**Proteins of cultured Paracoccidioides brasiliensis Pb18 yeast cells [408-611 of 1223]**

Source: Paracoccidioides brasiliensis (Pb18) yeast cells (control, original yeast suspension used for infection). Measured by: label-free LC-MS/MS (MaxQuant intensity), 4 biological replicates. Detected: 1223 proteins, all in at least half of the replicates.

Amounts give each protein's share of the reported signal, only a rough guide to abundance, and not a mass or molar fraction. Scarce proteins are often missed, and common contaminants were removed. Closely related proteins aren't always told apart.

408. Acyl-CoA dehydrogenase (PADG_02244)	380 ppm
409. Kynurenine formamidase (PADG_01864)	380 ppm
410. Formyltetrahydrofolate synthetase (PADG_04250)	380 ppm
411. AIR synthase (PADG_06297)	380 ppm
412. Potassium/sodium efflux P-type ATPase, fungal-type (PADG_06672)	380 ppm
413. HpcH_HpaI domain-containing protein (PADG_02847)	380 ppm
414. Transket_pyr domain-containing protein (PADG_03627)	370 ppm
415. 40S ribosomal protein S16 (PADG_00333)	370 ppm
416. Phosphotransferase (PADG_03813)	370 ppm
417. RPEL repeat protein (PADG_08724)	370 ppm
418. Fumarylacetoacetase (PADG_08465)	370 ppm
419. C2H2-type domain-containing protein (PADG_00085)	370 ppm
420. 26S protease regulatory subunit 7 (PADG_00051)	370 ppm
421. 1,3-beta-glucanosyltransferase (PADG_05076)	370 ppm, found in 3 of 4
422. VWFA domain-containing protein (PADG_11352)	360 ppm
423. Cysteine desulfurase (PADG_12043)	360 ppm
424. ATP phosphoribosyltransferase (PADG_03785)	360 ppm
425. Ribosomal protein L7/L12 (PADG_02056)	360 ppm
426. 26S protease regulatory subunit 8 (PADG_00300)	360 ppm
427. Clathrin heavy chain (PADG_04100)	360 ppm
428. Nudix hydrolase domain-containing protein (PADG_02183)	360 ppm
429. Uncharacterized protein (PADG_06262)	350 ppm
430. DJ-1_PfpI domain-containing protein (PADG_02981)	350 ppm
431. Ornithine aminotransferase (PADG_01328)	350 ppm
432. WD_REPEATS_REGION domain-containing protein (PADG_03830)	350 ppm
433. NADH dehydrogenase [ubiquinone] 1 alpha subcomplex subunit (PADG_02222)	350 ppm
434. 40S ribosomal protein S7 (PADG_00942)	350 ppm
435. M protein repeat protein (PADG_03526)	340 ppm
436. PROTEASOME_ALPHA_1 domain-containing protein (PADG_03982)	340 ppm
437. Probable dipeptidyl-aminopeptidase B (DAPB)	340 ppm
438. Pyruvate decarboxylase (PADG_07907)	340 ppm
439. Importin N-terminal domain-containing protein (PADG_03546)	340 ppm
440. Oxidoreductase (PADG_05492)	330 ppm
441. APH domain-containing protein (PADG_07783)	330 ppm
442. Thioredoxin domain-containing protein (PADG_05344)	330 ppm
443. PCI domain-containing protein (PADG_12029)	330 ppm
444. AmmeMemoRadiSam system protein B (PADG_08516)	330 ppm
445. Amidase domain-containing protein (PADG_04367)	330 ppm
446. Probable Xaa-Pro aminopeptidase P (AMPP)	330 ppm
447. Prolyl-tRNA synthetase (PADG_03440)	320 ppm
448. Aspartate-semialdehyde dehydrogenase (PADG_08376)	320 ppm
449. RNA helicase (PADG_03283)	320 ppm
450. Coatomer subunit alpha (PADG_04241)	320 ppm
451. Acyl-CoA dehydrogenase (PADG_05130)	320 ppm
452. 3-hydroxyisobutyryl-CoA hydrolase, mitochondrial (PADG_06876)	320 ppm
453. Electron transfer flavoprotein-ubiquinone oxidoreductase (PADG_00577)	320 ppm
454. Obg-like ATPase 1 (PADG_01849)	320 ppm
455. 2-oxoisovalerate dehydrogenase subunit alpha (PADG_03514)	320 ppm
456. RNA helicase (PADG_02495)	320 ppm
457. NTF2 domain-containing protein (PADG_07714)	310 ppm
458. Altered inheritance of mitochondria protein 24, mitochondrial (PADG_04215)	310 ppm
459. Alternative oxidase (PADG_03747)	310 ppm
460. Thioredoxin domain-containing protein (PADG_01124)	310 ppm
461. Probable carboxypeptidase PADG_04062 (PADG_04062)	310 ppm
462. Mitochondrial genome maintenance protein MGM101 (PADG_00466)	310 ppm
463. SAP domain-containing protein (PADG_02664)	310 ppm
464. propanoyl-CoA C-acyltransferase (PADG_04543)	310 ppm
465. Pribosyltran_N domain-containing protein (PADG_00780)	300 ppm
466. Sterol 24-C-methyltransferase (PADG_00204)	300 ppm
467. Septin-type G domain-containing protein (PADG_05714)	300 ppm
468. TPR_REGION domain-containing protein (PADG_01852)	300 ppm
469. mRNA export factor (PADG_02339)	300 ppm
470. UBA_e1_C domain-containing protein (PADG_03424)	300 ppm
471. GPR/FUN34 family protein (PADG_08696)	300 ppm, found in 3 of 4
472. Uncharacterized protein (PADG_02557)	300 ppm
473. Uncharacterized protein (PADG_00421)	290 ppm
474. HpcH_HpaI domain-containing protein (PADG_01546)	290 ppm
475. Vacuolar-sorting protein snf7 (PADG_08188)	290 ppm
476. SF3b1 domain-containing protein (PADG_07667)	290 ppm
477. AA_permease domain-containing protein (PADG_03454)	290 ppm
478. RNA helicase (PADG_05924)	290 ppm
479. Tyrosine--tRNA ligase (PADG_03689)	290 ppm
480. Histone acetyltransferase type B subunit 2 (PADG_05709)	290 ppm
481. DAO domain-containing protein (PADG_00580)	290 ppm
482. RanBD1 domain-containing protein (PADG_01191)	290 ppm
483. Uridylate kinase (PADG_01159)	290 ppm
484. DUF2433 domain-containing protein (PADG_03544)	290 ppm
485. CORD and CS domain-containing protein (PADG_02845)	290 ppm
486. RNA helicase (PADG_05787)	290 ppm
487. Asparaginyl-tRNA synthetase (PADG_05388)	290 ppm
488. Alpha-mannosidase (PADG_04148)	290 ppm
489. Mitochondrial thiamine pyrophosphate carrier 1 (PADG_08211)	280 ppm
490. glycogenin glucosyltransferase (PADG_00471)	280 ppm
491. 60S ribosomal protein L3 (PADG_12253)	280 ppm
492. RRM domain-containing protein (PADG_07689)	280 ppm
493. Phosphoglycerate mutase (2,3-diphosphoglycerate-independent) (PADG_05109)	280 ppm
494. Alanine--tRNA ligase (ALA1)	280 ppm
495. NADH-ubiquinone oxidoreductase (PADG_11513)	280 ppm
496. ENTH domain-containing protein (PADG_04852)	280 ppm
497. Protein disulfide-isomerase domain (PADG_05628)	280 ppm
498. RING-type domain-containing protein (PADG_08480)	280 ppm
499. Glucose-6-phosphate 1-dehydrogenase (PADG_04200)	280 ppm
500. Proteasome inhibitor PI31 subunit (PADG_04973)	280 ppm
501. Ran GTPase-activating protein 1 (PADG_00041)	280 ppm
502. NADH-ubiquinone oxidoreductase 40 kDa subunit, mitochondrial (PADG_04878)	280 ppm
503. Aspartate aminotransferase (PADG_03686)	270 ppm
504. Leukotriene A(4) hydrolase (PADG_05310)	270 ppm
505. BSD domain-containing protein (PADG_05739)	270 ppm
506. glutaryl-CoA dehydrogenase (ETF) (PADG_12025)	270 ppm
507. Chorismate mutase (PADG_05058)	270 ppm
508. CAP-Gly domain-containing protein (PADG_08091)	270 ppm
509. V-type proton ATPase subunit H (PADG_01933)	270 ppm
510. MoCF_biosynth domain-containing protein (PADG_05490)	270 ppm
511. Sulfhydryl oxidase (PADG_04242)	270 ppm
512. Signal sequence receptor subunit alpha (PADG_01110)	270 ppm, found in 3 of 4
513. Actin-related protein 2/3 complex subunit (PADG_03959)	270 ppm
514. Dynein light chain (PADG_03895)	270 ppm
515. Rhodanese domain-containing protein (PADG_08569)	270 ppm
516. PHB domain-containing protein (PADG_01847)	270 ppm
517. Aspartyl aminopeptidase (PADG_07460)	270 ppm
518. Hydroxymethylbilane synthase (PADG_05564)	270 ppm
519. Proline dehydrogenase (PADG_04419)	270 ppm
520. Alkaline phosphatase (PADG_05395)	270 ppm
521. PWWP domain-containing protein (PADG_02501)	260 ppm
522. Peripheral subunit-binding (PSBD) domain-containing protein (PADG_04165)	260 ppm
523. SHSP domain-containing protein (PADG_03963)	260 ppm
524. ENTH domain-containing protein (PADG_07590)	260 ppm
525. Globin-sensor domain-containing protein (PADG_00496)	260 ppm
526. CBS domain-containing protein (PADG_08239)	260 ppm
527. Asparagine synthase (glutamine-hydrolyzing) (PADG_08262)	260 ppm
528. Mitochondrial import inner membrane translocase subunit TIM50 (PADG_04452)	260 ppm
529. Cytochrome oxidase c assembly-domain-containing protein (PADG_00388)	260 ppm
530. Uncharacterized protein (PADG_00270)	260 ppm
531. Calcium-transporting ATPase (PADG_04055)	260 ppm
532. Valyl-tRNA synthetase (PADG_02484)	260 ppm
533. K Homology domain-containing protein (PADG_08676)	250 ppm
534. J domain-containing protein (PADG_00207)	250 ppm
535. Probable endonuclease LCL3 (PADG_07416)	250 ppm
536. Respiratory supercomplex factor 1, mitochondrial (PADG_01941)	250 ppm
537. GDP-mannose pyrophosphorylase (PADG_01745)	250 ppm
538. Uncharacterized protein (PADG_02125)	250 ppm
539. Peroxin-22-like protein Pex22-like-Penicillium chrysogenum (PADG_06622)	250 ppm
540. Carboxypeptidase D (PADG_02347)	250 ppm, found in 3 of 4
541. Probable lysosomal cobalamin transporter (PADG_02427)	240 ppm
542. Importin subunit alpha (PADG_01114)	240 ppm
543. NADH-ubiquinone oxidoreductase 24 kDa subunit, mitochondrial (PADG_03786)	240 ppm
544. 3-methylcrotonyl-CoA carboxylase subunit alpha (PADG_07366)	240 ppm
545. Aspartate--tRNA ligase (PADG_04962)	240 ppm
546. Glycogen [starch] synthase (PADG_05778)	240 ppm
547. Dihydroxy-acid dehydratase (PADG_07609)	240 ppm
548. Mitochondrial thiamine pyrophosphate carrier 1 (PADG_08500)	240 ppm
549. Fumarate hydratase (PADG_08119)	230 ppm
550. Pyr_redox_2 domain-containing protein (PADG_05756)	230 ppm
551. PKS_ER domain-containing protein (PADG_05523)	230 ppm
552. Pyridoxal phosphate homeostasis protein (PADG_01314)	230 ppm
553. Eukaryotic translation initiation factor 3 subunit B (PRT1)	230 ppm
554. Mannose-6-phosphate isomerase (PADG_02132)	230 ppm
555. Calnexin (PADG_01565)	230 ppm
556. VWFA domain-containing protein (PADG_00071)	230 ppm
557. Anthranilate synthase (PADG_04854)	230 ppm
558. Formamidase (PADG_06490)	230 ppm
559. Vacuolar protein sorting-associated protein 21 (PADG_00937)	220 ppm
560. cobW domain-containing protein (PADG_03031)	220 ppm
561. 5-oxoprolinase (ATP-hydrolysing) (PADG_05191)	220 ppm
562. Phenylacetate 2-hydroxylase (PADG_07269)	220 ppm
563. 26S proteasome regulatory subunit rpn-8 (PADG_08095)	220 ppm
564. Tryptophan synthase (PADG_06955)	220 ppm
565. Aldedh domain-containing protein (PADG_03099)	220 ppm
566. Type 2A phosphatase activator TIP41 (PADG_05308)	220 ppm
567. MR_MLE domain-containing protein (PADG_01426)	220 ppm
568. Glycerol-3-phosphate phosphatase (PADG_01919)	220 ppm
569. 40S ribosomal protein (PADG_07685)	220 ppm
570. Cyclin-dependent kinases regulatory subunit (PADG_02763)	210 ppm
571. AT hook domain-containing protein (PADG_07414)	210 ppm
572. Vacuolar protein sorting-associated protein 27 (PADG_03564)	210 ppm
573. Dihydrolipoamide acetyltransferase component of pyruvate dehydrogenase complex (PADG_01797)	210 ppm
574. DLH domain-containing protein (PADG_08034)	210 ppm
575. Ferrochelatase (PADG_02701)	210 ppm
576. N-acetyltransferase domain-containing protein (PADG_03001)	210 ppm
577. Transcription factor BYE1 (PADG_08705)	210 ppm
578. Ribose-phosphate diphosphokinase (PADG_11296)	210 ppm
579. Uncharacterized protein (PADG_03330)	210 ppm
580. Proteasome subunit alpha type-2 (PADG_07190)	210 ppm
581. Uncharacterized protein (PADG_07432)	210 ppm
582. 60S ribosomal protein L27 (PADG_00612)	210 ppm
583. Uncharacterized protein (PADG_08702)	200 ppm
584. U2 snRNP auxiliary factor large subunit (PADG_07678)	200 ppm
585. Ribulose-phosphate 3-epimerase (PADG_00141)	200 ppm
586. Multiprotein-bridging factor 1 (PADG_04222)	200 ppm
587. Actin cytoskeleton-regulatory complex protein SLA1 (PADG_02475)	200 ppm
588. Enoyl-CoA hydratase (PADG_06425)	200 ppm
589. Transmembrane protein (PADG_04383)	200 ppm
590. AAA domain-containing protein (PADG_11128)	200 ppm
591. V-type proton ATPase subunit C (PADG_02912)	200 ppm
592. Mitochondrial thiamine pyrophosphate carrier 1 (PADG_07695)	200 ppm
593. Mitochondrial genome maintenance protein Mgr2 (PADG_05149)	200 ppm
594. SSD domain-containing protein (PADG_03545)	200 ppm
595. Thioredoxin domain-containing protein (PADG_01365)	200 ppm
596. FCP1 homology domain-containing protein (PADG_03891)	200 ppm
597. CUE domain-containing protein (PADG_00676)	200 ppm
598. PH domain-containing protein (PADG_11735)	200 ppm
599. Cleft lip and palate transmembrane protein 1 (PADG_04767)	200 ppm
600. Uracil-regulated protein 1 (PADG_12145)	200 ppm
601. Metallo-beta-lactamase domain-containing protein (PADG_07334)	200 ppm
602. Homoaconitase, mitochondrial (PADG_06215)	190 ppm
603. Arginase (PADG_00637)	190 ppm
604. AAA domain-containing protein (PADG_04952)	190 ppm
605. Orotidine 5-phosphate decarboxylase (PADG_05225)	190 ppm
606. PI-PLC Y-box domain-containing protein (PADG_05401)	190 ppm
607. Coproporphyrinogen oxidase (PADG_08108)	190 ppm
608. U6 snRNA-associated Sm-like protein LSm3 (LSM3)	190 ppm
609. Splicing factor U2AF 23 kDa subunit (PADG_04369)	190 ppm
610. BAR domain-containing protein (PADG_06143)	190 ppm
611. Threonine synthase (PADG_02777)	190 ppm